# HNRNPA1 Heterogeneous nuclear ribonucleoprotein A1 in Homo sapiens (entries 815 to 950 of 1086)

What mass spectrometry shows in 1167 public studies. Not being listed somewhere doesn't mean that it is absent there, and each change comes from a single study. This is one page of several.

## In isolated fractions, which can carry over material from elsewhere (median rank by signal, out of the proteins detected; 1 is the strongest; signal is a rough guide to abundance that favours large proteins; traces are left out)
appendix, lysosome-enriched fraction [#420 of 2100 (1 study)]
vascular smooth muscle cells, extracellular vesicles [#560 of 3900 (1 study)]
retinal pigment epithelium, mitochondria-enriched fraction [#590 of 4100 (1 study)]
retina, extracellular vesicles [#330 of 1300 (1 study)]
NB-EBC1 cells, plasma membrane [#660 of 5000 (1 study)]
PC-3 cells, membranes [#640 of 4600 (1 study)]
Caco-2 cells, membranes [#520 of 2600 (1 study)]
HepG2 cells, mitochondria [#440 of 1700 (1 study)]
skin, amyloid fibril extract [#470 of 1900 (1 study)]
fibroblasts, organelles (Homo sapiens with Murine respirovirus) [#910 of 6700 (1 study)]
stomach, ultrafiltrate below 10 kDa [#460 of 1700 (1 study)]
hippocampus, lysis buffer extract [#760 of 4300 (1 study)]
HEK293 cells, polysome fractions 11-20 [#560 of 2300 (1 study)]
fibroblasts, cytosol [#930 of 6100 (1 study)]
Huh7 cells, cytoplasm [#910 of 5700 (1 study)]
blood plasma, depleted of abundant proteins [#560 of 2200 (1 study)]
U2OS cells, mitochondria [#570 of 2100 (1 study)]
angular gyrus, Sarkosyl-soluble fraction [#790 of 4000 (1 study)]
hippocampus, RIPA buffer extract [#910 of 4200 (1 study)]
angular gyrus, sarkosyl-insoluble fraction [#930 of 4000 (1 study)]
T128 cells, cell surface [#790 of 2800 (1 study)]
HEK293T cells, lysosomes [#820 of 2700 (1 study)]

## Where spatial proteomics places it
nucleus [NCI-H2009 cells, NCI-H727 cells, MRC-5 cells, fibroblasts, U2OS cells, liver, SGBS adipocytes, SGBS preadipocytes, HCT116 cells, CFBE41o- cells]

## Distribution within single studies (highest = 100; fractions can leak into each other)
haematopoietic and lymphoid cancer cell lines 100, bone cancer cell lines 96, endometrium cancer cell lines 83, upper aerodigestive tract cancer cell lines 82, down to thyroid cancer cells 38
A375 cells 100, RPMI-7951 cells 82, SH-4 cells 70, G-361 cells 67, down to SK-MEL-3 cells 47
2102Ep cells 100, embryonic stem cells 97, foreskin fibroblasts 39
PNT2 cells membranes 100, SK-BR-3 cells membranes 90, Caco-2 cells membranes 35
stromal vascular fraction 100, white adipose tissue 47, adipocytes 24
HuH-1 cells 100, Huh7 cells 94, PLC/PRF/5 cells 90, HepG2 cells 88, down to SNU-387 cells 34
HuH-1 cells 100, Huh7 cells 94, PLC/PRF/5 cells 89, HepG2 cells 88, down to SNU-387 cells 34
A2780 cells 100, IGROV1 cells 97, ES-2 cells 86, OVSAHO cells 85, down to CaOV3 cells 45
gastric tumor tissue 100, gastric tumor tissue immune cells 97, gastric tumor stroma 48
fractions of neural stem cells: nucleus 100, cytosol 25, whole 22
fractions of HEK293T cells: microsomes 100, whole 53, REEP5-positive ER membrane vesicles 24
fractions of HEK293T cells: microsomes 100, whole 49, SEC61b-positive ER membrane vesicles 45
fractions of MDA-MB-231 cells: small extracellular vesicles 100, blebbisomes 84, large extracellular vesicles 60, motile vesicles 46

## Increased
human A375 melanoma cells; vemurafenib (24 h) vs untreated: 1.6x (n=3)
human A375 melanoma cells; CR-1-31-B (10 nM, 36 h) vs DMSO: 1.5x (n=4)
primary human brain astrocytes cultured from healthy cortical tissue; HIV-1 and SARS-CoV-2 co-infection vs mock: 1.5x (n=3)
primary B cells isolated from human peripheral blood and cultured; EBV infection (2 days) vs uninfected: 1.4x (n=3)
large extracellular vesicles isolated from blood plasma of healthy adults; 7 days storage vs immediate processing, citrate tube: quantified only in Citrate 7 d (n=3)
extracellular vesicles released by primary human brain microvascular endothelial cells grown in culture; 50 µM morphine (24 h) vs untreated: 1.5x (n=3)
human BxPC-3 pancreatic ductal adenocarcinoma cells; RS-35d (20 µM, 24 h) vs DMSO vehicle: 1.6x (n=3)
cerebrospinal fluid from human patients; subarachnoid hemorrhage vs control: 1.5x (n=4)
human cultured cells; cysteine vs untreated: 1.5x (n=3)
human HL-60 clone 15 cells; sodium butyrate (0.5 mM, 5 days) vs undifferentiated: 1.7x (n=4)
human HL-60 clone 15 cells; sodium butyrate plus IL-5 (5 days) vs undifferentiated: 1.8x (n=4)
infrarenal abdominal aorta tissue from human adults; aneurysm tissue without thrombus vs control aorta: 1.5x (n=5)
human KOLF2.1J iPSCs differentiated into neurons in culture; day 7 of neuronal differentiation vs undifferentiated iPSCs: 2.2x (n=5)
human KOLF2.1J iPSCs differentiated into neurons in culture; day 10 of neuronal differentiation vs undifferentiated iPSCs: 1.7x (n=5)
human KOLF2.1J iPSCs differentiated into neurons in culture; day 14 of neuronal differentiation vs undifferentiated iPSCs: 1.7x (n=5)
liver tissue from patients with hepatocellular carcinoma; hepatocellular carcinoma tumor vs adjacent non-tumor tissue: 1.6x (n=124)
formalin-fixed paraffin-embedded liver tissue from patients with hepatocellular carcinoma; lymphocyte-rich hepatocellular carcinoma vs adjacent normal tissue: 2.7x (n=13)
RIPA-insoluble protein fraction of human liver tissue; severe alcohol-related hepatitis vs alcohol-related cirrhosis: 1.6x (n=11)
early-stage non-small cell lung cancer tumours; large cell neuroendocrine carcinoma vs adenocarcinoma: 1.5x (n=10)
human MCF-7 breast cancer cells FACS-sorted from 3D spheroids; co-culture with neural progenitor cells vs spheroids alone: 1.5x (n=4)
human MCF7 breast cancer cells; tamoxifen-resistant (TAMR) vs parental, both serum-starved and unstimulated: 1.7x (n=3)
WHO grade I meningioma tumour tissue from patients; formalin-fixed paraffin-embedded vs fresh frozen preservation: 1.5x (n=8)
formalin-fixed paraffin-embedded pancreas tissue from people; acinar cell carcinoma vs normal: 2.2x (n=9)
formalin-fixed paraffin-embedded pancreas tissue from people; pancreatoblastoma vs normal: 3.5x (n=9)
formalin-fixed paraffin-embedded pancreas tissue from people; pancreatoblastoma vs acinar cell carcinoma: 1.6x (n=10)
skin biopsies of human volunteers and psoriasis patients; psoriatic lesional skin vs healthy skin: 1.7x (n=5)
skin biopsies of human volunteers and psoriasis patients; lesional vs normally looking skin of psoriasis patients: 1.6x (n=5)
formalin-fixed paraffin-embedded soft tissue sarcoma tumours from patients; synovial sarcoma vs undifferentiated pleomorphic sarcoma: 2.1x (n=8)
human SW620 colorectal adenocarcinoma cells vs human SW480 colorectal adenocarcinoma cells; SW620 vs SW480 cells: 1.4x (n=3)
formalin-fixed paraffin-embedded testis biopsies from men with azoospermia; Sertoli cell only syndrome vs obstructive azoospermia with normal spermatogenesis: 2.6x (n=9)
uterine fibroid tissue from women undergoing surgery vs uterine myometrium tissue from women undergoing surgery for uterine fibroids; fibroid vs myometrium: 1.3x (n=39)

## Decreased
human A549 lung carcinoma cells (lysate); actinomycin D + nutlin-3a vs untreated: 1.8x (n=3)
extracellular vesicles isolated from human amniotic fluid; term vs second trimester gestation: 2.2x (n=6)
angular gyrus of human brain, sarkosyl-insoluble fraction; Alzheimer's disease vs age-matched controls: 1.7x (n=44)
human ASC/TERT1 adipose-derived mesenchymal stem cells carrying an empty vector; osteogenic induction for 14 days vs growth medium (day 0), mock control cells: 1.5x (n=3)
brain tissue from human donors; c9+FTLD-TDP vs healthy control: 2x (n=10)
chronically stimulated human primary CD8+ T cells expanded in culture; TWS119 (7 µmol/L) vs DMSO: 2.3x (n=3)
normal human dermal fibroblasts cultured in vitro; conversion into adipocyte-like cells vs non-converted fibroblasts: 1.8x (n=6)
frontal cortex tissue homogenates from human donors; cerebral amyloid angiopathy vs non-demented controls (Braak 0-3): 1.9x (n=5)
extracellular vesicles from human HEK-293T cells; TSPAN3 overexpression vs CD63 overexpression: 1.6x (n=3)
CD34-positive hematopoietic stem cells from mobilized peripheral blood of healthy donors, expanded in vitro; 14 days on 3D PDMS scaffolds vs day 0: 2.3x (n=4)
proliferative early-passage human IMR90 lung fibroblasts; Inflachromene (5 days) vs untreated: 1.6x (n=3)
human hiPSC-derived Ngn2-induced neurons vs human hiPSCs; Ngn2-induced neurons (18 days) vs hiPSCs: 1.6x (n=2)
human iPSC-derived NGN2-induced glutamatergic neurons; differentiation time point 10 vs time point 1: 2.1x (n=2)
H9 human embryonic stem cells differentiating into induced neurons by NGN2 induction; day 10 vs day 0 of neuronal differentiation: 1.3x (n=2)
human iPSC-derived NGN2-induced glial-free excitatory neurons (igNeurons) differentiated from iPSCs; day 40 neurons vs undifferentiated iPSCs: 2.4x (n=3)
human iPSC-derived cells carrying doxycycline-inducible NGN2, cultured feeder-free; day 7 of neuronal induction vs undifferentiated iPSCs: 1.6x (n=3)
human iPSC-derived cells carrying doxycycline-inducible NGN2, cultured feeder-free; day 14 of neuronal induction vs undifferentiated iPSCs: 1.9x (n=3)
human iPSC-derived cardiomyocytes; day 60 vs day 5 of maturation, wild type: 3.2x (n=3)
human iPSC-derived cardiomyocytes; day 60 vs day 5 of maturation, cTnC D65A mutant: 2.6x (n=3)
human iPSC-derived endothelial cells vs human induced pluripotent stem cells; iPSC-derived endothelial cells (day 21) vs undifferentiated iPSCs: 2.3x (n=3)
human induced pluripotent stem cells differentiated into keratinocytes in culture; day 17 of differentiation vs day 0: 1.6x (n=5)
human Ff-I01 iPSCs differentiated into hepatocyte-like cells in 2D culture; day 21 of differentiation vs day 0 iPSCs: 2.2x (n=3)
human jejunal enteroids derived from adult stem cells; apical-out suspension culture vs Matrigel culture, both in differentiation medium for 6 days: 1.5x (n=4)
lysosomes isolated by Lyso-IP from human K562 CRISPRi cells (total lysosomal extract); MYLIP knockdown vs non-targeting control: 1.7x (n=3)
lysosomes isolated by Lyso-IP from human K562 CRISPRi cells (total lysosomal extract); ATP6V1E1 knockdown vs non-targeting control: 2.7x (n=3)
immortalized human KM155C25 skeletal muscle satellite cells; differentiation day 3 (72 h) vs proliferating myoblasts (day -1): 1.6x (n=3)
immortalized human KM155C25 skeletal muscle satellite cells; differentiation day 4 (96 h) vs proliferating myoblasts (day -1): 1.8x (n=3)
RNA-crosslinked protein interphase (OOPS) from human KU812 cells; RUNX1 depletion vs control: 1.5x (n=3)
human MDA-MB-231 breast cancer cells; palbociclib (7 days) vs DMSO, in serum-containing medium: 2.2x (n=2)
human MDA-MB-231 breast cancer cells; palbociclib (7 days) vs DMSO, serum-free medium for the last 24 h: 1.8x (n=3)
human MDA-MB-435 cells; CPYPP (10 µM, 24 h) vs untreated: 1.8x (n=2)
iPSC-derived neural stem cells from human donors; 3D neurosphere culture vs 2D monolayer culture: 1.4x (n=5)
pancreatic cells differentiated in vitro from human embryonic stem cell line HUES8; day 59 duct-like organoids vs day 13 pancreatic progenitors: 1.3x (n=3)
human PaTu-8902 pancreatic cancer cells; 5 uM brequinar (24 h) vs DMSO: 1.6x (n=3)
human PaTu-8902 pancreatic cancer cells; 500 nM brequinar (7 days) vs DMSO: 1.9x (n=3)
human PaTu-8902 pancreatic cancer cells; 5 uM brequinar (7 days) vs DMSO: 2.1x (n=3)
human PC3 prostate cancer cells vs human RWPE-1 benign prostate epithelial cells; PC3 prostate cancer cells vs benign RWPE-1 cells, both in MEM: 1.8x (n=3)
human ReNcell neural stem cells differentiated into neurons; day 8 vs day 0 of neuronal induction, 2D culture: 1.4x (n=2)
human ReNcell neural stem cells differentiated into neurons; day 18 vs day 0 of neuronal induction, 2D culture: 1.8x (n=2)
human ReNcell neural stem cells differentiated into neurons; day 18 vs day 0 of neuronal induction, 3D culture: 1.3x (n=2)
DNA-cross-linked proteins purified (PxP) from human RPE1 cells; 6 h recovery vs no recovery after 1.75 mM formaldehyde, wild type: 4.6x (n=3)
DNA-cross-linked proteins purified (PxP) from human RPE1 cells; 6 h recovery vs no recovery after 1.75 mM formaldehyde, CSB knockout: 6.1x (n=3)
human SEM B-cell acute lymphoblastic leukemia cells carrying an auxin-inducible degron on CTCF; CTCF degradation by IAA (48 h) vs untreated: 1.3x (n=3)
human SH-SY5Y neuroblastoma cells; differentiation for 10 days vs undifferentiated, wild type: 1.6x (n=3)
human WERI-RB1 retinoblastoma cells; etoposide-resistant WERI-ETOR vs parental WERI-RB1: 1.5x (n=5)
human WI-38 fibroblast cells; aging vs control: 2.7x

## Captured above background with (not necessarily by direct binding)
streptavidin pull-downs from human 16HBE bronchial epithelial cells; CAR-BirA BioID vs control construct: 9.3x (n=4)
EdU-labelled chromatin pull-downs from human cultured cells; 1 µM EdU vs no EdU: 2.8x (n=3)
EdU-labelled chromatin pull-downs from human cultured cells; 50 µM EdU vs no EdU: 3.1x (n=3)
streptavidin pull-downs of biotinylated proteins from fixed human cultured cells; XIST RNA FISH+ labeling vs control: 2.9x (n=3)
streptavidin bead pull-downs from lysates of differentiated human KM571 muscle cells; 2'MOE phosphorothioate SSO pull-down vs beads alone: 19x (n=3)
streptavidin bead pull-downs from lysates of differentiated human KM571 muscle cells; tcDNA phosphorothioate SSO pull-down vs beads alone: 14x (n=3)
streptavidin bead pull-downs from lysates of differentiated human KM571 muscle cells; tcDNA TSB-C1 pull-down vs beads alone: 19x (n=3)
streptavidin bead pull-downs from lysates of differentiated human KM571 muscle cells; tcDNA TSB-T3 pull-down vs beads alone: 16x (n=3)
neural cells differentiated for 28 days from human induced pluripotent stem cell-derived neuroepithelial stem cells; HNRNPU pull-down vs rabbit IgG control: quantified only in Day 28 HNRNPU IP (n=2)
nuclear extract pull-downs from human diffuse midline glioma cells; CBX2 pull-down vs parental control: 2.2x (n=3)
tagged-bait pull-downs from human Flp-In T-REx 293 cells; ADAR1 p150 EAA mutant bait vs GFP control bait, no interferon: 2.1x (n=3)
BioID proximity-labeling pull-downs from human Flp-In T-REx 293 cells; BirA-ADAR1 p110 vs BirA-GFP, untreated: 2.3x (n=3)
nuclear extracts of human FU-UR-1 renal cell carcinoma cells; anti-ASPSCR1 IP vs control IgG IP: 2.2x (n=2)
anti-SOX11 or IgG co-immunoprecipitations from formaldehyde-crosslinked human Granta-519 mantle cell lymphoma cells; SOX11 antibody pull-down vs IgG control: 2.6x (n=3)
APEX proximity-labelling streptavidin pull-downs from human HEK293 cells expressing mu-opioid receptor; EYA4-APEX vs cytosolic APEX: 10x (n=3)
StrepII pull-downs from human HEK293T cells; StrepII-GIGYF2 pull-down vs mock transfection beads: 3.2x (n=3)
StrepII pull-downs from human HEK293T cells; StrepII-GIGYF2 pull-down from spliceostatin A-treated cells vs mock transfection beads: 6.2x (n=3)
HaloTag-PKCε kinase domain pull-downs from human HEK293T cells; DiZASeC (cleavable) crosslinked proteins released by H2O2 vs AbK (non-cleavable) control, both H2O2-treated: quantified only in DiZASeC released (n=3)
anti-FLAG pull-downs from human HEK293T cells; Flag-YTHDC1 pull-down vs empty vector pull-down: 5.9x (n=3)
eRIC RNA-binding protein captures from nuclear fractions of human HuH7 cells; UV crosslinked vs no UV: 3.5x (n=3)
eRIC RNA-binding protein captures from nuclear fractions of human HuH7 cells; UV crosslinked vs no UV, both after 100 uM arsenite for 1 h: 4.1x (n=3)
anti-SOX11 or IgG co-immunoprecipitations from formaldehyde-crosslinked human JeKo-1 mantle cell lymphoma cells; SOX11 antibody pull-down vs IgG control: 5.7x (n=3)
anti-Flag BAR pull-downs from human MCF7-Tet-Off cells with inducible ERα-Flag; ERα-Flag BAR without doxycycline vs with doxycycline (ERα-Flag silenced): 7.9x (n=3)